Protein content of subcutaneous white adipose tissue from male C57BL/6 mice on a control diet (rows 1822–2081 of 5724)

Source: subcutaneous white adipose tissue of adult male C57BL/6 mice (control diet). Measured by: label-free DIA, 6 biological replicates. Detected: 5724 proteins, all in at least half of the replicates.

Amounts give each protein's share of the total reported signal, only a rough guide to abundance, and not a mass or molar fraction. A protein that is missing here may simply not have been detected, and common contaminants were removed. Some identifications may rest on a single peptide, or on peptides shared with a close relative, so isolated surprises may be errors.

| symbol | accession | protein name | amount (ppm) | found in |
| --- | --- | --- | --- | --- |
| Itih3 | Q61704 | Inter-alpha-trypsin inhibitor heavy chain H3 | 54 | 6/6 |
| Fkbp8 | O35465 | Peptidyl-prolyl cis-trans isomerase FKBP8 | 54 | 6/6 |
| Trmt112 | Q9DCG9 | Multifunctional methyltransferase subunit TRM112-like protein | 54 | 6/6 |
| Sephs1 | Q8BH69 | Selenide, water dikinase 1 | 54 | 6/6 |
| Sntb2 | Q61235 | Beta-2-syntrophin | 54 | 6/6 |
| Nr2f2/Nr2f1 | P43135 | COUP transcription factor 2 | 54 | 6/6 |
| Psmb9 | P28076 | Proteasome subunit beta type-9 | 54 | 6/6 |
| Ipo5 | Q8BKC5 | Importin-5 | 54 | 6/6 |
| H2az1/H2az2 | P0C0S6 | Histone H2A.Z | 54 | 6/6 |
| U2surp | Q6NV83 | U2 snRNP-associated SURP motif-containing protein | 54 | 6/6 |
| Mrc2 | Q64449 | C-type mannose receptor 2 | 54 | 6/6 |
| Pon2 | Q62086 | Serum paraoxonase/arylesterase 2 | 53 | 6/6 |
| Nfs1 | Q9Z1J3 | Cysteine desulfurase | 53 | 6/6 |
| Plec | Q9QXS1 | Plectin | 53 | 6/6 |
| Ppt1 | O88531 | Palmitoyl-protein thioesterase 1 | 53 | 6/6 |
| Sec62 | Q8BU14 | Translocation protein SEC62 | 53 | 6/6 |
| Thnsl2 | Q80W22 | Threonine synthase-like 2 | 53 | 6/6 |
| Echdc2 | Q3TLP5 | Enoyl-CoA hydratase domain-containing protein 2, mitochondrial | 53 | 6/6 |
| Rhot1 | Q8BG51 | Mitochondrial Rho GTPase 1 | 53 | 6/6 |
| Ptpra | P18052 | Receptor-type tyrosine-protein phosphatase alpha | 53 | 6/6 |
| Abca9 | Q8K449 | ATP-binding cassette sub-family A member 9 | 53 | 6/6 |
| Psph | Q99LS3 | Phosphoserine phosphatase | 53 | 6/6 |
| Rtcb | Q99LF4 | RNA-splicing ligase RtcB homolog | 53 | 6/6 |
| Aebp1 | Q640N1 | Adipocyte enhancer-binding protein 1 | 53 | 6/6 |
| Csk | P41241 | Tyrosine-protein kinase CSK | 53 | 6/6 |
| Septin8 | Q8CHH9 | Septin-8 | 53 | 6/6 |
| Dnaja1 | P63037 | DnaJ homolog subfamily A member 1 | 53 | 6/6 |
| Snu13 | Q9D0T1 | NHP2-like protein 1 | 53 | 6/6 |
| Gcn1 | E9PVA8 | Stalled ribosome sensor GCN1 | 53 | 6/6 |
| Tbcd | Q8BYA0 | Tubulin-specific chaperone D | 53 | 6/6 |
| Smap2 | Q7TN29 | Stromal membrane-associated protein 2 | 53 | 6/6 |
| Nudt4 | Q8R2U6 | Diphosphoinositol polyphosphate phosphohydrolase 2 | 53 | 6/6 |
| Cpt1a | P97742 | Carnitine O-palmitoyltransferase 1, liver isoform | 53 | 6/6 |
| Ldhc | P00342 | L-lactate dehydrogenase C chain | 52 | 5/6 |
| Rpl38 | Q9JJI8 | Large ribosomal subunit protein eL38 | 52 | 6/6 |
| Lzic | Q8K3C3 | Protein LZIC | 52 | 6/6 |
| Dync1li2 | Q6PDL0 | Cytoplasmic dynein 1 light intermediate chain 2 | 52 | 6/6 |
| Tpsb2 | P21845 | Tryptase beta-2 | 52 | 6/6 |
| Ptgr1 | Q91YR9 | Prostaglandin reductase 1 | 52 | 6/6 |
| Pcmt1 | P23506 | Protein-L-isoaspartate(D-aspartate) O-methyltransferase | 52 | 6/6 |
| Impdh2 | P24547 | Inosine-5'-monophosphate dehydrogenase 2 | 52 | 6/6 |
| Faf1 | P54731 | FAS-associated factor 1 | 52 | 6/6 |
| Pycr3 | Q9DCC4 | Pyrroline-5-carboxylate reductase 3 | 52 | 6/6 |
| Ctps2 | P70303 | CTP synthase 2 | 52 | 6/6 |
| Commd3 | Q63829 | COMM domain-containing protein 3 | 52 | 6/6 |
| Cox17 | P56394 | Cytochrome c oxidase copper chaperone | 52 | 6/6 |
| Hmgcs1 | Q8JZK9 | Hydroxymethylglutaryl-CoA synthase, cytoplasmic | 52 | 6/6 |
| Rab14 | Q91V41 | Ras-related protein Rab-14 | 52 | 6/6 |
| Ssb | P32067 | Lupus La protein homolog | 52 | 6/6 |
| Fbp1 | Q9QXD6 | Fructose-1,6-bisphosphatase 1 | 52 | 6/6 |
| Plekho2 | Q8K124 | Pleckstrin homology domain-containing family O member 2 | 52 | 6/6 |
| P01804 | P01804 | Ig heavy chain V-III region HPC76 | 52 | 6/6 |
| Kpna4 | O35343 | Importin subunit alpha-3 | 52 | 6/6 |
| Rpl32 | P62911 | Large ribosomal subunit protein eL32 | 52 | 6/6 |
| Ubqln2 | Q9QZM0 | Ubiquilin-2 | 52 | 6/6 |
| Cd44 | P15379 | CD44 antigen | 52 | 6/6 |
| Gng12 | Q9DAS9 | Guanine nucleotide-binding protein G(I)/G(S)/G(O) subunit gamma-12 | 52 | 6/6 |
| Coa3 | Q9D2R6 | Cytochrome c oxidase assembly factor 3 homolog, mitochondrial | 52 | 6/6 |
| Dnajb14 | Q149L6 | DnaJ homolog subfamily B member 14 | 52 | 5/6 |
| Smad2 | Q62432 | Mothers against decapentaplegic homolog 2 | 52 | 6/6 |
| Rab32 | Q9CZE3 | Ras-related protein Rab-32 | 52 | 6/6 |
| Psmd12 | Q9D8W5 | 26S proteasome non-ATPase regulatory subunit 12 | 52 | 6/6 |
| Cpn1 | Q9JJN5 | Carboxypeptidase N catalytic chain | 52 | 6/6 |
| P01723 | P01723 | Ig lambda-1 chain V region | 52 | 6/6 |
| Rufy2 | Q8R4C2 | RUN and FYVE domain-containing protein 2 | 51 | 6/6 |
| Plod3 | Q9R0E1 | Multifunctional procollagen lysine hydroxylase and glycosyltransferase LH3 | 51 | 6/6 |
| Rcn1 | Q05186 | Reticulocalbin-1 | 51 | 6/6 |
| Aga | Q64191 | N(4)-(beta-N-acetylglucosaminyl)-L-asparaginase | 51 | 6/6 |
| Pxn | Q8VI36 | Paxillin | 51 | 6/6 |
| Ssr3 | Q9DCF9 | Translocon-associated protein subunit gamma | 51 | 6/6 |
| Kdm1a | Q6ZQ88 | Lysine-specific histone demethylase 1A | 51 | 6/6 |
| Tpd52 | Q62393 | Tumor protein D52 | 51 | 6/6 |
| Hnrnpa0 | Q9CX86 | Heterogeneous nuclear ribonucleoprotein A0 | 51 | 6/6 |
| Rab35 | Q6PHN9 | Ras-related protein Rab-35 | 51 | 6/6 |
| Mydgf | Q9CPT4 | Myeloid-derived growth factor | 51 | 6/6 |
| Endod1 | Q8C522 | Endonuclease domain-containing 1 protein | 51 | 6/6 |
| Cdc37 | Q61081 | Hsp90 co-chaperone Cdc37 | 51 | 6/6 |
| Scamp4 | Q9JKV5 | Secretory carrier-associated membrane protein 4 | 51 | 6/6 |
| Api5 | O35841 | Apoptosis inhibitor 5 | 51 | 6/6 |
| S100a9 | P31725 | Protein S100-A9 | 51 | 6/6 |
| Ncln | Q8VCM8 | BOS complex subunit NCLN | 51 | 6/6 |
| Apod | P51910 | Apolipoprotein D | 51 | 6/6 |
| Rab3gap2 | Q8BMG7 | Rab3 GTPase-activating protein non-catalytic subunit | 51 | 6/6 |
| Slc25a24 | Q8BMD8 | Mitochondrial adenyl nucleotide antiporter SLC25A24 | 51 | 6/6 |
| Lipa | Q9Z0M5 | Lysosomal acid lipase/cholesteryl ester hydrolase | 51 | 6/6 |
| Clasp1 | Q80TV8 | CLIP-associating protein 1 | 50 | 6/6 |
| Btd | Q8CIF4 | Biotinidase | 50 | 6/6 |
| Pvalb | P32848 | Parvalbumin alpha | 50 | 6/6 |
| Prrc1 | Q3UPH1 | Protein PRRC1 | 50 | 6/6 |
| Arl6ip1 | Q9JKW0 | ADP-ribosylation factor-like protein 6-interacting protein 1 | 50 | 6/6 |
| Capza1 | P47753 | F-actin-capping protein subunit alpha-1 | 50 | 6/6 |
| Kyat3 | Q71RI9 | Kynurenine--oxoglutarate transaminase 3 | 50 | 6/6 |
| Stat5a | P42230 | Signal transducer and activator of transcription 5A | 50 | 6/6 |
| Gns | Q8BFR4 | N-acetylglucosamine-6-sulfatase | 50 | 6/6 |
| Dgkz | Q80UP3 | Diacylglycerol kinase zeta | 50 | 6/6 |
| Gusb | P12265 | Beta-glucuronidase | 50 | 6/6 |
| Mrpl21 | Q9D1N9 | Large ribosomal subunit protein bL21m | 50 | 6/6 |
| P01680 | P01680 | Ig kappa chain V-IV region S107B | 50 | 5/6 |
| Creld1 | Q91XD7 | Protein disulfide isomerase Creld1 | 50 | 6/6 |
| Igkv5-48 | P01642 | Immunoglobulin kappa variable 5-48 | 50 | 6/6 |
| Sarnp | Q9D1J3 | SAP domain-containing ribonucleoprotein | 50 | 6/6 |
| Thrap3 | Q569Z6 | Thyroid hormone receptor-associated protein 3 | 50 | 6/6 |
| Matr3 | Q8K310 | Matrin-3 | 50 | 6/6 |
| Rigi | Q6Q899 | Antiviral innate immune response receptor RIG-I | 50 | 6/6 |
| Pakap | O54931 | PALM2-AKAP2 fusion protein | 50 | 6/6 |
| Pdcd5 | P56812 | Programmed cell death protein 5 | 49 | 6/6 |
| Itga6 | Q61739 | Integrin alpha-6 | 49 | 6/6 |
| Copz1 | P61924 | Coatomer subunit zeta-1 | 49 | 6/6 |
| Akr1c13 | Q8VC28 | Aldo-keto reductase family 1 member C13 | 49 | 6/6 |
| Sdr39u1 | Q5M8N4 | Epimerase family protein SDR39U1 | 49 | 6/6 |
| Pfkm | P47857 | ATP-dependent 6-phosphofructokinase, muscle type | 49 | 6/6 |
| Ap3s1 | Q9DCR2 | AP-3 complex subunit sigma-1 | 49 | 6/6 |
| Pdcd10 | Q8VE70 | Programmed cell death protein 10 | 49 | 6/6 |
| Gsdmd | Q9D8T2 | Gasdermin-D | 49 | 6/6 |
| Lpin2 | Q99PI5 | Phosphatidate phosphatase LPIN2 | 49 | 5/6 |
| Cmtr1 | Q9DBC3 | Cap-specific mRNA (nucleoside-2'-O-)-methyltransferase 1 | 49 | 6/6 |
| Snx18 | Q91ZR2 | Sorting nexin-18 | 49 | 6/6 |
| Pitpna | P53810 | Phosphatidylinositol transfer protein alpha isoform | 49 | 6/6 |
| Rpl39 | P62892 | Large ribosomal subunit protein eL39 | 49 | 6/6 |
| Acss3 | Q14DH7 | Acyl-CoA synthetase short-chain family member 3, mitochondrial | 49 | 6/6 |
| Rps15 | P62843 | Small ribosomal subunit protein uS19 | 49 | 6/6 |
| Cnn3 | Q9DAW9 | Calponin-3 | 49 | 6/6 |
| Gpx8 | Q9D7B7 | Probable glutathione peroxidase 8 | 49 | 5/6 |
| Bst2 | Q8R2Q8 | Bone marrow stromal antigen 2 | 49 | 6/6 |
| Letm1 | Q9Z2I0 | Mitochondrial proton/calcium exchanger protein | 49 | 6/6 |
| Dag1 | Q62165 | Dystroglycan 1 | 49 | 6/6 |
| Lrsam1 | Q80ZI6 | E3 ubiquitin-protein ligase LRSAM1 | 49 | 6/6 |
| Xpo1 | Q6P5F9 | Exportin-1 | 49 | 6/6 |
| Abhd11 | Q8K4F5 | sn-1-specific diacylglycerol lipase ABHD11 | 49 | 6/6 |
| Ahsa2 | Q8N9S3 | Activator of 90 kDa heat shock protein ATPase homolog 2 | 49 | 6/6 |
| Emc1 | Q8C7X2 | ER membrane protein complex subunit 1 | 49 | 6/6 |
| Slc9a1 | Q61165 | Sodium/hydrogen exchanger 1 | 49 | 6/6 |
| Crlf3 | Q9Z2L7 | Cytokine receptor-like factor 3 | 48 | 6/6 |
| Ociad1 | Q9CRD0 | OCIA domain-containing protein 1 | 48 | 6/6 |
| Fads3 | Q9JJE7 | Fatty acid desaturase 3 | 48 | 6/6 |
| Pafah1b1 | P63005 | Platelet-activating factor acetylhydrolase IB subunit beta | 48 | 6/6 |
| Prpf19 | Q99KP6 | Pre-mRNA-processing factor 19 | 48 | 6/6 |
| Coq6 | Q8R1S0 | Ubiquinone biosynthesis monooxygenase COQ6, mitochondrial | 48 | 6/6 |
| Adh7 | Q64437 | All-trans-retinol dehydrogenase [NAD(+)] ADH7 | 48 | 6/6 |
| Mtnd1 | P03888 | NADH-ubiquinone oxidoreductase chain 1 | 48 | 6/6 |
| Rad23a | P54726 | UV excision repair protein RAD23 homolog A | 48 | 6/6 |
| Wfs1 | P56695 | Wolframin | 48 | 6/6 |
| Ptbp3 | Q8BHD7 | Polypyrimidine tract-binding protein 3 | 48 | 6/6 |
| Arpc5l | Q9D898 | Actin-related protein 2/3 complex subunit 5-like protein | 48 | 6/6 |
| Ppm1b | P36993 | Protein phosphatase 1B | 48 | 6/6 |
| Flad1 | Q8R123 | FAD synthase | 48 | 6/6 |
| Prkaa1 | Q5EG47 | 5'-AMP-activated protein kinase catalytic subunit alpha-1 | 48 | 6/6 |
| Dctn6 | Q9WUB4 | Dynactin subunit 6 | 48 | 6/6 |
| Nudcd2 | Q9CQ48 | NudC domain-containing protein 2 | 48 | 6/6 |
| Dpp7 | Q9ET22 | Dipeptidyl peptidase 2 | 48 | 6/6 |
| Ecsit | Q9QZH6 | Evolutionarily conserved signaling intermediate in Toll pathway, mitochondrial | 48 | 6/6 |
| Npr3 | P70180 | Atrial natriuretic peptide receptor 3 | 48 | 6/6 |
| G3bp1 | P97855 | Ras GTPase-activating protein-binding protein 1 | 48 | 6/6 |
| Adrm1 | Q9JKV1 | Proteasomal ubiquitin receptor ADRM1 | 48 | 6/6 |
| Mars1 | Q68FL6 | Methionine--tRNA ligase, cytoplasmic | 48 | 6/6 |
| Fxyd1 | Q9Z239 | Phospholemman | 48 | 4/6 |
| Rabl2 | E9Q9D5 | Rab-like protein 2A | 48 | 6/6 |
| Igfals | P70389 | Insulin-like growth factor-binding protein complex acid labile subunit | 48 | 6/6 |
| Inpp1 | P49442 | Inositol polyphosphate 1-phosphatase | 47 | 6/6 |
| Prkar1a | Q9DBC7 | cAMP-dependent protein kinase type I-alpha regulatory subunit | 47 | 6/6 |
| Tm9sf2 | P58021 | Transmembrane 9 superfamily member 2 | 47 | 6/6 |
| Phkb | Q7TSH2 | Phosphorylase b kinase regulatory subunit beta | 47 | 6/6 |
| Lrrn4 | P59383 | Leucine-rich repeat neuronal protein 4 | 47 | 5/6 |
| Urod | P70697 | Uroporphyrinogen decarboxylase | 47 | 6/6 |
| Pglyrp2 | Q8VCS0 | N-acetylmuramoyl-L-alanine amidase | 47 | 6/6 |
| Ctsa | P16675 | Lysosomal protective protein | 47 | 6/6 |
| Cox6a1 | P43024 | Cytochrome c oxidase subunit 6A1, mitochondrial | 47 | 6/6 |
| Irgq | Q8VIM9 | Immunity-related GTPase family Q protein | 47 | 6/6 |
| Macrod1 | Q922B1 | ADP-ribose glycohydrolase MACROD1 | 47 | 6/6 |
| Smap1 | Q91VZ6 | Stromal membrane-associated protein 1 | 47 | 6/6 |
| Hsph1 | Q61699 | Heat shock protein 105 kDa | 47 | 6/6 |
| Wbp2 | P97765 | WW domain-binding protein 2 | 47 | 6/6 |
| Eif3j1 | Q3UGC7 | Eukaryotic translation initiation factor 3 subunit J-A | 47 | 6/6 |
| Lmf1 | Q3U3R4 | Lipase maturation factor 1 | 47 | 6/6 |
| Celf2 | Q9Z0H4 | CUGBP Elav-like family member 2 | 47 | 6/6 |
| Vamp3 | P63024 | Vesicle-associated membrane protein 3 | 46 | 6/6 |
| Uros | P51163 | Uroporphyrinogen-III synthase | 46 | 6/6 |
| Ces1 | Q8VCC2 | Liver carboxylesterase 1 | 46 | 5/6 |
| Lgals9 | O08573 | Galectin-9 | 46 | 6/6 |
| Snta1 | Q61234 | Alpha-1-syntrophin | 46 | 6/6 |
| Spag9 | Q58A65 | C-Jun-amino-terminal kinase-interacting protein 4 | 46 | 6/6 |
| Acacb | E9Q4Z2 | Acetyl-CoA carboxylase 2 | 46 | 6/6 |
| Arhgap25 | Q8BYW1 | Rho GTPase-activating protein 25 | 46 | 6/6 |
| Srsf1 | Q6PDM2 | Serine/arginine-rich splicing factor 1 | 46 | 6/6 |
| Osbpl1a | Q91XL9 | Oxysterol-binding protein-related protein 1 | 46 | 6/6 |
| Dcxr | Q91X52 | L-xylulose reductase | 46 | 6/6 |
| Rbm3 | O89086 | RNA-binding protein 3 | 46 | 6/6 |
| Mindy1 | Q76LS9 | Ubiquitin carboxyl-terminal hydrolase MINDY-1 | 46 | 6/6 |
| Mybpc2 | Q5XKE0 | Myosin-binding protein C, fast-type | 46 | 6/6 |
| Tcea1 | P10711 | Transcription elongation factor A protein 1 | 46 | 6/6 |
| Psme2 | P97372 | Proteasome activator complex subunit 2 | 46 | 6/6 |
| Khdrbs1 | Q60749 | KH domain-containing, RNA-binding, signal transduction-associated protein 1 | 46 | 6/6 |
| Snrpd2 | P62317 | Small nuclear ribonucleoprotein Sm D2 | 46 | 6/6 |
| Scarb2 | O35114 | Lysosome membrane protein 2 | 46 | 6/6 |
| Iqgap2 | Q3UQ44 | Ras GTPase-activating-like protein IQGAP2 | 46 | 6/6 |
| Ddx6 | P54823 | Probable ATP-dependent RNA helicase DDX6 | 46 | 6/6 |
| Helb | Q6NVF4 | DNA helicase B | 46 | 6/6 |
| Mapk9 | Q9WTU6 | Mitogen-activated protein kinase 9 | 46 | 6/6 |
| Tbc1d17 | Q8BYH7 | TBC1 domain family member 17 | 46 | 6/6 |
| Ndufa7 | Q9Z1P6 | NADH dehydrogenase [ubiquinone] 1 alpha subcomplex subunit 7 | 46 | 6/6 |
| Ggt5 | Q9Z2A9 | Glutathione hydrolase 5 proenzyme | 46 | 6/6 |
| Tbc1d9b | Q5SVR0 | TBC1 domain family member 9B | 46 | 6/6 |
| Miga2 | Q8BK03 | Mitoguardin 2 | 46 | 6/6 |
| Ndufb7 | Q9CR61 | NADH dehydrogenase [ubiquinone] 1 beta subcomplex subunit 7 | 46 | 6/6 |
| Eif4g2 | Q62448 | Eukaryotic translation initiation factor 4 gamma 2 | 46 | 6/6 |
| Mtmr14 | Q8VEL2 | Phosphatidylinositol-3,5-bisphosphate 3-phosphatase MTMR14 | 46 | 6/6 |
| Reep5 | Q60870 | Receptor expression-enhancing protein 5 | 46 | 6/6 |
| Pabpn1 | Q8CCS6 | Polyadenylate-binding protein 2 | 45 | 6/6 |
| Abat | P61922 | 4-aminobutyrate aminotransferase, mitochondrial | 45 | 6/6 |
| Accs | A2AIG8 | 1-aminocyclopropane-1-carboxylate synthase-like protein 1 | 45 | 5/6 |
| Tmod3 | Q9JHJ0 | Tropomodulin-3 | 45 | 6/6 |
| Nrdc | Q8BHG1 | Nardilysin | 45 | 6/6 |
| Atxn2l | Q7TQH0 | Ataxin-2-like protein | 45 | 6/6 |
| Snrpa | Q62189 | U1 small nuclear ribonucleoprotein A | 45 | 6/6 |
| Itgax | Q9QXH4 | Integrin alpha-X | 45 | 5/6 |
| Pkn1 | P70268 | Serine/threonine-protein kinase N1 | 45 | 6/6 |
| Fbxo22 | Q78JE5 | F-box only protein 22 | 45 | 6/6 |
| Exoc8 | Q6PGF7 | Exocyst complex component 8 | 45 | 6/6 |
| Deptor | Q570Y9 | DEP domain-containing mTOR-interacting protein | 45 | 6/6 |
| Bhmt | O35490 | Betaine--homocysteine S-methyltransferase 1 | 45 | 5/6 |
| Eif2a | Q8BJW6 | Eukaryotic translation initiation factor 2A | 45 | 6/6 |
| Ifi204 | P0DOV2 | Interferon-activable protein 204 | 45 | 6/6 |
| Fn3krp | Q8K274 | Ketosamine-3-kinase | 45 | 6/6 |
| Raly | Q64012 | RNA-binding protein Raly | 45 | 6/6 |
| Kpna6 | O35345 | Importin subunit alpha-7 | 45 | 6/6 |
| Tsfm | Q9CZR8 | Elongation factor Ts, mitochondrial | 45 | 6/6 |
| Clint1 | Q99KN9 | Clathrin interactor 1 | 45 | 6/6 |
| Tbc1d15 | Q9CXF4 | TBC1 domain family member 15 | 45 | 6/6 |
| Pcbd2 | Q9CZL5 | Pterin-4-alpha-carbinolamine dehydratase 2 | 45 | 6/6 |
| Rab8a | P55258 | Ras-related protein Rab-8A | 45 | 6/6 |
| Asrgl1 | Q8C0M9 | Isoaspartyl peptidase/L-asparaginase | 45 | 6/6 |
| Tmem109 | Q3UBX0 | Voltage-gated monoatomic cation channel TMEM109 | 45 | 6/6 |
| Ndufab1 | Q9CR21 | Acyl carrier protein, mitochondrial | 45 | 6/6 |
| Pip5k1c | O70161 | Phosphatidylinositol 4-phosphate 5-kinase type-1 gamma | 45 | 6/6 |
| Ghitm | Q91VC9 | Growth hormone-inducible transmembrane protein | 45 | 6/6 |
| Kpna3 | O35344 | Importin subunit alpha-4 | 45 | 6/6 |
| Rbpms | Q9WVB0 | RNA-binding protein with multiple splicing | 45 | 6/6 |
| P01878 | P01878 | Ig alpha chain C region | 45 | 6/6 |
| Dhx9 | O70133 | ATP-dependent RNA helicase A | 45 | 6/6 |
| Denr | Q9CQJ6 | Density-regulated protein | 44 | 6/6 |
| Znf207 | Q9JMD0 | BUB3-interacting and GLEBS motif-containing protein ZNF207 | 44 | 6/6 |
| Ubr4 | A2AN08 | E3 ubiquitin-protein ligase UBR4 | 44 | 6/6 |
| Cmtm3 | Q99LJ5 | CKLF-like MARVEL transmembrane domain-containing protein 3 | 44 | 6/6 |
| Cst3 | P21460 | Cystatin-C | 44 | 6/6 |
| Timm8a1 | Q9WVA2 | Mitochondrial import inner membrane translocase subunit Tim8 A | 44 | 6/6 |
| Atl1 | Q8BH66 | Atlastin-1 | 44 | 6/6 |
| Ampd3 | O08739 | AMP deaminase 3 | 44 | 6/6 |
| Mtarc1 | Q9CW42 | Mitochondrial amidoxime-reducing component 1 | 44 | 6/6 |
| Fxr2 | Q9WVR4 | RNA-binding protein FXR2 | 44 | 6/6 |
| Tnpo1 | Q8BFY9 | Transportin-1 | 44 | 6/6 |
| Akt2 | Q60823 | RAC-beta serine/threonine-protein kinase | 44 | 6/6 |
| Vps37a | Q8CHS8 | Vacuolar protein sorting-associated protein 37A | 44 | 6/6 |
| Flot2 | Q60634 | Flotillin-2 | 44 | 6/6 |
| Snrnp70 | Q62376 | U1 small nuclear ribonucleoprotein 70 kDa | 44 | 6/6 |
| Ssbp1 | Q9CYR0 | Single-stranded DNA-binding protein, mitochondrial | 44 | 6/6 |
| Tmem182 | B2RVY9 | Transmembrane protein 182 | 44 | 4/6 |
| Efemp1 | Q8BPB5 | EGF-containing fibulin-like extracellular matrix protein 1 | 44 | 6/6 |
| Plxdc2 | Q9DC11 | Plexin domain-containing protein 2 | 44 | 6/6 |
| Itgb5 | O70309 | Integrin beta-5 | 44 | 6/6 |
| Fam114a2 | Q8VE88 | Protein FAM114A2 | 44 | 6/6 |